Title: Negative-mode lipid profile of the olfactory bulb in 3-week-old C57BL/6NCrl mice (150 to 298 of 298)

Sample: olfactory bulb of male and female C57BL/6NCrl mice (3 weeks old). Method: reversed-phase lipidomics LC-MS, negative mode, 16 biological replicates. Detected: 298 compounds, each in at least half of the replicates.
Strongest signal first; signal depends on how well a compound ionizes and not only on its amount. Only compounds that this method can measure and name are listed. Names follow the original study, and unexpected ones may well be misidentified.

PE O-32:2 or PE P-32:1; FA 23:0; LPI 18:0; PE O-18:0_18:1; PE O-36:2 or PE P-36:1; FA 17:1; FA 19:0; GlcCer 34:2;O2; FA 11:0; PI 16:0_20:1.
PE O-36:4 or PE P-36:3; PS 20:4_22:6; SM 36:0;O2; PE 17:1_20:4; PG 20:4_22:6; PI O-16:0_20:4; PE O-42:8 or PE P-42:7; FAHFA 18:0/9:0: seen in 15 of 16; PI 18:2_20:4; PE O-37:5 or PE P-37:4.
PE O-36:7 or PE P-36:6; PI 16:0_18:2; PI 18:0_18:2; PE O-38:4 or PE P-38:3; FAHFA 16:0/9:0: seen in 13 of 16; FA 21:0; GM3 36:1;O2; PE 16:0_16:1; PI 16:0_20:3; SM 42:3;O2.
FA 26:1; PI O-16:0_22:6; FA 24:6; PG 18:1_22:6; PS 20:4_20:4; PI 20:4_20:4; PG 16:0_22:6; PE O-39:5 or PE P-39:4; PE 34:3; PS O-18:1_22:6 or PS P-18:0_22:6.
PE 20:0_20:4; PI O-18:1_20:4 or PI P-18:0_20:4; PI O-18:2_20:4 or PI P-18:1_20:4; PS 22:0_18:1; PC O-36:5; PE O-38:8 or PE P-38:7; FA 25:0; PG 18:1_20:4; Cer 34:2;O2; PE 18:1_18:3.
PE 18:1_20:2 or PE 20:1_18:2; FA 24:5; Linolenic acid; PC O-36:4; Cer 40:2;O2; PI O-18:0_20:4; PS O-16:0_22:6; FA 28:0; PG 17:0_18:1; PS 24:0_18:1.
PI 16:0_20:5; PE O-18:0_16:0; FA 36:0; PE O-40:4 or PE P-40:3; PG 20:4_20:4; Physeteric acid; PS O-19:0_18:1; PG 22:5_22:6; PE 18:1_22:1; PG 18:0_22:6.
FA 13:0; FA 22:3; FA 32:0; PI 17:0_22:6; PS 20:1_22:6; PE 20:0_22:6; FA 18:5; PE 14:0_22:6; Montanic acid; PE O-16:0_20:0.
PE 22:6_24:6; FA 38:0; FA 19:1; PE O-18:0_20:0; PE 18:0_22:1; PS 17:0_18:1; LPS 22:6; Cer 40:0;O2; PI 20:3_20:4; FA 16:2.
PG 18:1_18:2; PS 22:5_22:6; LPI 20:4; PE O-32:3 or PE P-32:2; FA 36:4; FA 16:3; PE 24:0_18:1; PS 18:1_22:1; PE 36:0; PE 34:2.
FA 22:2; PE O-40:1 or PE P-40:0; LPS 18:0; PS 41:6; FA 15:1; PI 20:4_22:6; PE 38:4; PG 22:4_22:6; Cer 33:1;O2; Cer 32:1;O2.
PA 16:0_20:4; PE O-42:2 or PE P-42:1; FAHFA 18:3/9:0; PI 19:0_20:4; PE 19:0_20:4; FA 24:2; PC O-38:5; PA 18:0_20:4; LPI 16:0; FA 16:4.
PE 17:1_18:1; FA 21:1; LPE 22:5; PE O-33:2 or PE P-33:1; PI 36:3; PE 20:1_20:2 or PE 18:1_22:2; FAHFA 18:2/9:0; PE 18:1_24:1; LPG 22:6; PE O-17:0_22:6.
PI 34:3; PE 38:2; PC O-38:4; PS O-16:1_18:1 or PS P-16:0_18:1: seen in 10 of 16; PC O-36:2; PI 14:0_18:2: seen in 14 of 16; SM 37:1;O2; FA 26:5: seen in 15 of 16; LPI 22:6: seen in 15 of 16; LPG 18:1.
PI 36:2; FAHFA 16:0/2:0; LPS 18:1: seen in 13 of 16; FAHFA 18:0/2:0; FAHFA 9:0/9:0; PG 16:1_18:1: seen in 13 of 16; PG 16:0_17:0; FA 18:4: seen in 15 of 16; PC O-40:4: seen in 13 of 16.